== Homo sapiens CFAP92 (Uncharacterized protein CFAP92) [Q9ULG3] ==

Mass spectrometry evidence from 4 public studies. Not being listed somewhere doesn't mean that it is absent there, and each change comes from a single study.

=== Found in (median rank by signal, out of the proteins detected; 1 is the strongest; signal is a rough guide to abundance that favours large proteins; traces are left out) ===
- hCMEC/D3 cells; rank 740 of 3200 (1 study)
- sperm; rank 3700 of 6800 (2 studies, 2900 to 4500)
- HCT116 cells; rank 5500 of 8300 (1 study)